**SLMAP, FHA domain-containing protein in Gallus gallus**

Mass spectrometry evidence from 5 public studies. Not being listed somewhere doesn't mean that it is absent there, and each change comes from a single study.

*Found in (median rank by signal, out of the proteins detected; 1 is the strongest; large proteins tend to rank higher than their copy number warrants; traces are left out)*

• embryonic fibroblasts; no. 74 of 2300 (1 study)
• chondrogenic micromass culture; no. 830 of 5900 (1 study)
• brain; no. 2900 of 6300 (1 study)
• DT40 cells; no. 3000 of 6100 (1 study)
• liver; no. 3000 of 5300 (1 study)

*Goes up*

• chondrogenic micromass cultures from chicken embryonic limb bud chondroprogenitor cells | day 15 vs day 1 of chondrogenic culture | 2.3-fold (n=3)

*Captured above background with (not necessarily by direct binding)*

• pull-downs of centriolar satellites from sucrose gradient fractions of chicken DT40 cells expressing PCM1-GFP | anti-GFP pull-down of PCM1-GFP vs IgG control pull-down | 73-fold (n=5)